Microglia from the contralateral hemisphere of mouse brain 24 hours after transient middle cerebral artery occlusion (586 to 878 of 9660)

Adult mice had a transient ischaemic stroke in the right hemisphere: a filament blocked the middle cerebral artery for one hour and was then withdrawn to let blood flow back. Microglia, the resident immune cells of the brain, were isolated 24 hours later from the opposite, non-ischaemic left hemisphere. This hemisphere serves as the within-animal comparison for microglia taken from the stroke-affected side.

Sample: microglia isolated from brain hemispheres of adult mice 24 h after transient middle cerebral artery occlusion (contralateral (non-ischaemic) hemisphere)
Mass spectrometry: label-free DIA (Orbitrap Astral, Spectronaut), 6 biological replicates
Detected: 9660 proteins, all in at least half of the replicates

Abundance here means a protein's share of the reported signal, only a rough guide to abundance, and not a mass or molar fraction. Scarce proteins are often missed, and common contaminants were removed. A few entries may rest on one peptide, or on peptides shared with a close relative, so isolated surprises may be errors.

Amphiphysin (Amph): 0.024%; NADH dehydrogenase [ubiquinone] 1 beta subcomplex subunit 3 (Ndufb3): 0.024%; RuvB-like 1 (Ruvbl1): 0.024%; Proteasome subunit beta type-6 (Psmb6): 0.024%; Annexin A2 (Anxa2): 0.024%; Glyoxalase domain-containing protein 4 (Glod4): 0.024%; Proteasome subunit beta type-1 (Psmb1): 0.024%; Lactotransferrin (Ltf): 0.024%; NADH dehydrogenase [ubiquinone] iron-sulfur protein 4, mitochondrial (Ndufs4): 0.024%; Phosphatidylinositol-binding clathrin assembly protein (Picalm): 0.024%; Amine oxidase [flavin-containing] A (Maoa): 0.024%; Protein S100-A13 (S100a13): 0.024%; Leukotriene A-4 hydrolase (Lta4h): 0.024%; C-terminal-binding protein 1 (Ctbp1): 0.024%; Transforming protein RhoA (Rhoa): 0.024%; Nucleobindin-1 (Nucb1): 0.024%; Small ribosomal subunit protein eS7 (Rps7): 0.024%; Small COPII coat GTPase SAR1B (Sar1b): 0.024%; Protein-glutamine gamma-glutamyltransferase 2 (Tgm2): 0.024%; Alcohol dehydrogenase class-3 (Adh5): 0.024%; Cerebellin-4 (Cbln4): 0.024%; Actin-related protein 2/3 complex subunit 3 (Arpc3): 0.024%; Alpha-centractin (Actr1a): 0.023%; NHP2-like protein 1 (Snu13): 0.023%; E3 ubiquitin-protein ligase listerin (Ltn1): 0.023%; Cytosol aminopeptidase (Lap3): 0.023%; SUZ RNA-binding domain-containing (Szrd1): 0.023%; Vacuolar protein sorting-associated protein 35 (Vps35): 0.023%.
Lipid droplet-regulating VLDL assembly factor AUP1 (Aup1): 0.023%; NADH dehydrogenase [ubiquinone] 1 beta subcomplex subunit 4 (Ndufb4): 0.023%; Electron transfer flavoprotein-ubiquinone oxidoreductase, mitochondrial (Etfdh): 0.023%; Histone H1.1 (H1-1): 0.023%; Delta(14)-sterol reductase LBR (Lbr): 0.023%; Structural maintenance of chromosomes protein 3 (Smc3): 0.023%; Fatty acid synthase (Fasn): 0.023%; Serine/threonine-protein kinase VRK1 (Vrk1): 0.023%; MHC class II regulatory factor RFX1 (Rfx1): 0.023%; Tubulin-folding cofactor B (Tbcb): 0.023%; Ras GTPase-activating protein-binding protein 1 (G3bp1): 0.022%; Parafibromin (Cdc73): 0.022%; Small ribosomal subunit protein eS1 (Rps3a): 0.022%; Tubulin alpha-4A chain (Tuba4a): 0.022%; Golgi SNAP receptor complex member 1 (Gosr1): 0.022%; Cytoplasmic FMR1-interacting protein 1 (Cyfip1): 0.022%; Proteasome subunit alpha type-3 (Psma3): 0.022%; Pyridoxal kinase (Pdxk): 0.022%; Heterogeneous nuclear ribonucleoprotein Q (Syncrip): 0.022%; Twinfilin-1 (Twf1): 0.022%; Protein kinase C and casein kinase substrate in neurons protein 2 (Pacsin2): 0.022%; Membrane-associated progesterone receptor component 2 (Pgrmc2): 0.022%; Polypyrimidine tract-binding protein 2 (Ptbp2): 0.022%; FACT complex subunit SSRP1 (Ssrp1): 0.022%; Integrin alpha-M (Itgam): 0.022%; Xaa-Pro aminopeptidase 1 (Xpnpep1): 0.022%; Band 4.1-like protein 2 (Epb41l2): 0.022%; AP-1 complex subunit beta-1 (Ap1b1): 0.022%.
Neuroplastin (Nptn): 0.022%; tRNA-dihydrouridine(20) synthase [NAD(P)+]-like (Dus2): 0.022%; Spectrin beta chain, non-erythrocytic 1 (Sptbn1): 0.022%; Negative elongation factor B (Nelfb): 0.022%; Transmembrane protein 11, mitochondrial (Tmem11): 0.022%; ATP synthase F(0) complex subunit f, mitochondrial (Atp5mf): 0.022%; RNA-binding protein Raly (Raly): 0.022%; NADH dehydrogenase [ubiquinone] flavoprotein 2, mitochondrial (Ndufv2): 0.022%; Neutrophil cytosol factor 1 (Ncf1): 0.022%; Catechol O-methyltransferase (Comt): 0.022%; NADH-ubiquinone oxidoreductase 75 kDa subunit, mitochondrial (Ndufs1): 0.022%; Astrocytic phosphoprotein PEA-15 (Pea15): 0.022%; YTH domain-containing family protein 3 (Ythdf3): 0.022%; Histone H3.3C (H3-5): 0.022%; Carbonyl reductase [NADPH] 1 (Cbr1): 0.022%; Large ribosomal subunit protein uL11 (Rpl12): 0.022%; Acyl-protein thioesterase 1 (Lypla1): 0.022%; Caveolae-associated protein 1 (Cavin1): 0.022%; RuvB-like 2 (Ruvbl2): 0.021%; Protein phosphatase 1 regulatory subunit 12A (Ppp1r12a): 0.021%; Eukaryotic initiation factor 4A-III (Eif4a3): 0.021%; Tyrosine-protein kinase JAK2 (Jak2): 0.021%; Creatine kinase U-type, mitochondrial (Ckmt1): 0.021%; AP-2 complex subunit beta (Ap2b1): 0.021%; 2-oxoglutarate dehydrogenase complex component E1 (Ogdh): 0.021%; Peroxiredoxin-like 2A (Prxl2a): 0.021%; V-type proton ATPase subunit B, brain isoform (Atp6v1b2): 0.021%; Acidic leucine-rich nuclear phosphoprotein 32 family member E (Anp32e): 0.021%.
Proteasome subunit alpha type-1 (Psma1): 0.021%; Receptor expression-enhancing protein 5 (Reep5): 0.021%; Heat shock 70 kDa protein 4 (Hspa4): 0.021%; Small ribosomal subunit protein eS4 (Rps4x): 0.021%; Elongin-B (Elob): 0.021%; Beta-2-microglobulin (B2m): 0.021%; Lymphocyte-specific protein 1 (Lsp1): 0.021%; NADH dehydrogenase [ubiquinone] 1 alpha subcomplex subunit 5 (Ndufa5): 0.021%; Mesencephalic astrocyte-derived neurotrophic factor (Manf): 0.021%; Integrator complex subunit 6-like (Ints6l): 0.021%; Chitinase-like protein 3 (Chil3): 0.021%; Splicing factor 1 (Sf1): 0.021%; 4-trimethylaminobutyraldehyde dehydrogenase (Aldh9a1): 0.021%; NADH dehydrogenase [ubiquinone] iron-sulfur protein 2, mitochondrial (Ndufs2): 0.021%; NADH dehydrogenase [ubiquinone] flavoprotein 1, mitochondrial (Ndufv1): 0.021%; NADH dehydrogenase [ubiquinone] 1 alpha subcomplex subunit 9, mitochondrial (Ndufa9): 0.021%; Mitotic checkpoint protein BUB3 (Bub3): 0.021%; Amine oxidase [flavin-containing] B (Maob): 0.021%; Band 4.1-like protein 3 (Epb41l3): 0.021%; Vacuolar ATPase assembly protein VMA22 (Vma22): 0.021%; Excitatory amino acid transporter 2 (Slc1a2): 0.021%; Serine/threonine-protein phosphatase PP1-alpha catalytic subunit (Ppp1ca): 0.021%; Sorting nexin-3 (Snx3): 0.021%; Enoyl-CoA delta isomerase 1, mitochondrial (Eci1): 0.021%; Cold shock domain-containing protein E1 (Csde1): 0.021%; Tumor protein D52 (Tpd52): 0.021%; Rab GDP dissociation inhibitor alpha (Gdi1): 0.021%; NADH dehydrogenase [ubiquinone] 1 subunit C2 (Ndufc2): 0.021%.
Vesicle-associated membrane protein-associated protein A (Vapa): 0.021%; DCC-interacting protein 13-alpha (Appl1): 0.021%; Serine/threonine-protein phosphatase 2A activator (Ptpa): 0.021%; Adenosine 5'-monophosphoramidase HINT2 (Hint2): 0.021%; Vasodilator-stimulated phosphoprotein (Vasp): 0.021%; Ornithine aminotransferase, mitochondrial (Oat): 0.02%; Ras-related protein Rab-2A (Rab2a): 0.02%; Transcriptional activator protein Pur-alpha (Pura): 0.02%; SUMO-activating enzyme subunit 2 (Uba2): 0.02%; Ran-specific GTPase-activating protein (Ranbp1): 0.02%; DNA-directed RNA polymerase III subunit RPC3 (Polr3c): 0.02%; U6 snRNA-associated Sm-like protein LSm2 (Lsm2): 0.02%; BUB3-interacting and GLEBS motif-containing protein ZNF207 (Znf207): 0.02%; Neutral alpha-glucosidase AB (Ganab): 0.02%; Cold-inducible RNA-binding protein (Cirbp): 0.02%; Inorganic pyrophosphatase 2, mitochondrial (Ppa2): 0.02%; Carbonic anhydrase 2 (Ca2): 0.02%; GMP reductase 1 (Gmpr): 0.02%; Aldo-keto reductase family 1 member B7 (Akr1b7): 0.02%; GRIP1-associated protein 1 (Gripap1): 0.02%; Splicing factor 3A subunit 3 (Sf3a3): 0.02%; U1 small nuclear ribonucleoprotein C (Snrpc): 0.02%; NADH dehydrogenase [ubiquinone] iron-sulfur protein 6, mitochondrial (Ndufs6): 0.02%; Prohibitin-2 (Phb2): 0.02%; Heterogeneous nuclear ribonucleoprotein H2 (Hnrnph2): 0.02%; Acyl carrier protein, mitochondrial (Ndufab1): 0.02%; Translationally-controlled tumor protein (Tpt1): 0.02%; Centrosomal protein of 170 kDa (Cep170): 0.02%.
Annexin A4 (Anxa4): 0.02%; Isobutyryl-CoA dehydrogenase, mitochondrial (Acad8): 0.02%; Huntingtin-interacting protein 1-related protein (Hip1r): 0.02%; Hemoglobin subunit beta-2 (Hbb-b2): 0.02%; Cytochrome b5 type B (Cyb5b): 0.02%; ATP synthase F(0) complex subunit k, mitochondrial (Atp5mk): 0.02%; Phosphatidylcholine translocator ABCB4 (Abcb4): 0.02%; Talin-2 (Tln2): 0.02%; Huntingtin-interacting protein K (Hypk): 0.02%; LIM zinc-binding domain-containing Nebulette (Nebl): 0.02%; Barrier-to-autointegration factor (Banf1): 0.02%; Aquaporin-1 (Aqp1): 0.02%; Guanine nucleotide-binding protein G(s) subunit alpha isoforms short (Gnas): 0.02%; Large ribosomal subunit protein eL38 (Rpl38): 0.02%; Microtubule-associated protein 4 (Map4): 0.02%; D-dopachrome decarboxylase (Ddt): 0.02%; U1 small nuclear ribonucleoprotein A (Snrpa): 0.02%; KH homology domain-containing protein 4 (Khdc4): 0.02%; Small ribosomal subunit protein uS9 (Rps16): 0.019%; La-related protein 1 (Larp1): 0.019%; CUGBP Elav-like family member 2 (Celf2): 0.019%; DnaJ homolog subfamily C member 1 (Dnajc1): 0.019%; 1-phosphatidylinositol 3-phosphate 5-kinase (Pikfyve): 0.019%; Dihydropyrimidinase-related protein 4 (Dpysl4): 0.019%; Serine/threonine-protein kinase PAK 2 (Pak2): 0.019%; Adrenocortical dysplasia protein (Acd): 0.019%; Serum paraoxonase/lactonase 3 (Pon3): 0.019%; Cyclic AMP-dependent transcription factor ATF-1 (Atf1): 0.019%.
Epithelial splicing regulatory protein 2 (Esrp2): 0.019%; Adapter Sh3bgrl (Sh3bgrl): 0.019%; Vacuolar protein sorting-associated protein 29 (Vps29): 0.019%; Very long-chain specific acyl-CoA dehydrogenase, mitochondrial (Acadvl): 0.019%; Tropomyosin alpha-4 chain (Tpm4): 0.019%; Coagulation factor XIII A chain (F13a1): 0.019%; Phosphatidylinositol 3,4,5-trisphosphate 5-phosphatase 1 (Inpp5d): 0.019%; Histone deacetylase 1 (Hdac1): 0.019%; Charged multivesicular body protein 1B1 (Chmp1b1): 0.019%; Alpha-soluble NSF attachment protein (Napa): 0.019%; Septin-7 (Septin7): 0.019%; Lysine-specific demethylase 5A (Kdm5a): 0.019%; Calumenin (Calu): 0.019%; V-type proton ATPase subunit D (Atp6v1d): 0.019%; Fibronectin (Fn1): 0.019%; Prolactin-7C1 (Prl7c1): 0.019%; Biliverdin reductase A (Blvra): 0.019%; NADH dehydrogenase [ubiquinone] 1 beta subcomplex subunit 7 (Ndufb7): 0.019%; Probable ATP-dependent RNA helicase DDX47 (Ddx47): 0.019%; Methionine--tRNA ligase, cytoplasmic (Mars1): 0.018%; Eukaryotic translation initiation factor 1 (Eif1): 0.018%; Ras suppressor protein 1 (Rsu1): 0.018%; Ubiquitin-conjugating enzyme E2 D1 (Ube2d1): 0.018%; Malectin (Mlec): 0.018%; 2,4-dienoyl-CoA reductase [(3E)-enoyl-CoA-producing], mitochondrial (Decr1): 0.018%; Transgelin-3 (Tagln3): 0.018%; Hexokinase-1 (Hk1): 0.018%; Protein BRICK1 (Brk1): 0.018%.
Nuclear factor of activated T-cells, cytoplasmic 2 (Nfatc2): 0.018%; Small ribosomal subunit protein eS27-like (Rps27l): 0.018%; N-acetylneuraminate lyase (Npl): 0.018%; 26S proteasome non-ATPase regulatory subunit 12 (Psmd12): 0.018%; ATPase inhibitor, mitochondrial (Atp5if1): 0.018%; NSFL1 cofactor p47 (Nsfl1c): 0.018%; Large ribosomal subunit protein uL22 (Rpl17): 0.018%; Tyrosine-protein phosphatase non-receptor type 18 (Ptpn18): 0.018%; Charged multivesicular body protein 1B2 (Chmp1b2): 0.018%; Arf-GAP with GTPase, ANK repeat and PH domain-containing protein 1 (Agap1): 0.018%; Peptidyl-prolyl cis-trans isomerase FKBP2 (Fkbp2): 0.018%; Activating transcription factor 7-interacting protein 1 (Atf7ip): 0.018%; Proliferation-associated protein 2G4 (Pa2g4): 0.018%; EH domain-containing protein 2 (Ehd2): 0.018%; Elongin-C (Eloc): 0.018%; Beta-hexosaminidase subunit alpha (Hexa): 0.018%; Zinc finger protein Aiolos (Ikzf3): 0.018%; Arylsulfatase A (Arsa): 0.018%; 26S proteasome non-ATPase regulatory subunit 6 (Psmd6): 0.018%; Sarcoplasmic/endoplasmic reticulum calcium ATPase 1 (Atp2a1): 0.018%; Transcription factor A, mitochondrial (Tfam): 0.018%; NADH dehydrogenase [ubiquinone] 1 alpha subcomplex subunit 8 (Ndufa8): 0.018%; Threonine--tRNA ligase 1, cytoplasmic (Tars1): 0.018%; Protein DEK (Dek): 0.018%; RNA demethylase ALKBH5 (Alkbh5): 0.018%; Guanine nucleotide-binding protein G(I)/G(S)/G(O) subunit gamma-2 (Gng2): 0.018%; 5'-3' exonuclease PLD4 (Pld4): 0.018%; Myotrophin (Mtpn): 0.018%.
Vinculin (Vcl): 0.018%; Transcriptional enhancer factor TEF-1 (Tead1): 0.017%, detected in 5 of 6; U6 snRNA-associated Sm-like protein LSm3 (Lsm3): 0.017%; Transmembrane protein 119 (Tmem119): 0.017%; Ester hydrolase C11orf54 homolog (Q91V76): 0.017%; Amyloid beta A4 precursor protein-binding family B member 1-interacting protein (Apbb1ip): 0.017%; Nidogen-2 (Nid2): 0.017%; GTP:AMP phosphotransferase AK3, mitochondrial (Ak3): 0.017%; Serine/threonine-protein kinase VRK3 (Vrk3): 0.017%; E3 ubiquitin-protein ligase HUWE1 (Huwe1): 0.017%; Tubulin polymerization-promoting protein (Tppp): 0.017%; Adenylate cyclase type 1 (Adcy1): 0.017%, detected in 4 of 6; NADH dehydrogenase [ubiquinone] 1 beta subcomplex subunit 8, mitochondrial (Ndufb8): 0.017%; Transmembrane protein 214 (Tmem214): 0.017%; A-kinase-interacting protein 1 (Akip1): 0.017%; Transcriptional regulator protein Pur-beta (Purb): 0.017%; Epoxide hydrolase 1 (Ephx1): 0.017%; Heterogeneous nuclear ribonucleoprotein U-like protein 1 (Hnrnpul1): 0.017%; Synaptic vesicle membrane protein VAT-1 homolog-like (Vat1l): 0.017%; Annexin A1 (Anxa1): 0.017%; Endothelial cell-selective adhesion molecule (Esam): 0.017%; Coronin-1C (Coro1c): 0.017%; Glutathione S-transferase A4 (Gsta4): 0.017%; Putative phospholipase B-like 2 (Plbd2): 0.017%; Acyl-coenzyme A thioesterase 1 (Acot1): 0.017%; UDP-N-acetylglucosamine--peptide N-acetylglucosaminyltransferase 110 kDa subunit (Ogt): 0.017%; V-type proton ATPase subunit G 1 (Atp6v1g1): 0.017%; Aspartate aminotransferase, cytoplasmic (Got1): 0.017%.
Electrogenic aspartate/glutamate antiporter SLC25A12, mitochondrial (Slc25a12): 0.017%; Nck-associated protein 1 (Nckap1): 0.017%; Synaptic vesicle membrane protein VAT-1 homolog (Vat1): 0.017%; Dynamin-2 (Dnm2): 0.017%; Nucleosome assembly protein 1-like 4 (Nap1l4): 0.017%; 7-methylguanosine phosphate-specific 5'-nucleotidase (Nt5c3b): 0.017%; Phosphatidylinositol transfer protein alpha isoform (Pitpna): 0.017%; SH3 domain-containing kinase-binding protein 1 (Sh3kbp1): 0.017%; Purkinje cell protein 4-like protein 1 (Pcp4l1): 0.017%; NADH dehydrogenase [ubiquinone] 1 alpha subcomplex subunit 12 (Ndufa12): 0.017%; StAR-related lipid transfer protein 9 (Stard9): 0.017%; Cleavage and polyadenylation specificity factor subunit 1 (Cpsf1): 0.017%; Matrin-3 (Matr3): 0.017%; NADH-cytochrome b5 reductase 1 (Cyb5r1): 0.017%; Phosphatidylinositol-3-phosphatase SAC1 (Sacm1l): 0.017%; eIF5-mimic protein 2 (Bzw1): 0.017%; Bromodomain and WD repeat-containing protein 3 (Brwd3): 0.016%, detected in 5 of 6; Cytochrome b-c1 complex subunit 8 (Uqcrq): 0.016%; Synaptosomal-associated protein 25 (Snap25): 0.016%; NADH dehydrogenase [ubiquinone] 1 beta subcomplex subunit 10 (Ndufb10): 0.016%; Pre-mRNA-processing factor 6 (Prpf6): 0.016%; Aminopeptidase B (Rnpep): 0.016%; Tyrosine-protein kinase BAZ1B (Baz1b): 0.016%; Intersectin-1 (Itsn1): 0.016%; NADH dehydrogenase [ubiquinone] 1 alpha subcomplex subunit 7 (Ndufa7): 0.016%; Transcription factor E3 (Tfe3): 0.016%; T-complex protein 1 subunit alpha (Tcp1): 0.016%; Glucosamine-6-phosphate deaminase 1 (Gnpda1): 0.016%.
26S proteasome non-ATPase regulatory subunit 4 (Psmd4): 0.016%; Caprin-1 (Caprin1): 0.016%; Actin-binding protein WASF2 (Wasf2): 0.016%; Growth factor receptor-bound protein 2 (Grb2): 0.016%; EGF-like repeat and discoidin I-like domain-containing protein 3 (Edil3): 0.016%; Endoplasmic reticulum aminopeptidase 1 (Erap1): 0.016%; Fermitin family homolog 3 (Fermt3): 0.016%; Interleukin enhancer-binding factor 2 (Ilf2): 0.016%; Delta-1-pyrroline-5-carboxylate dehydrogenase, mitochondrial (Aldh4a1): 0.016%; Glycolipid transfer protein (Gltp): 0.016%; Protein NDRG2 (Ndrg2): 0.016%; Translocon-associated protein subunit delta (Ssr4): 0.016%; Ras-related protein Rab-18 (Rab18): 0.016%.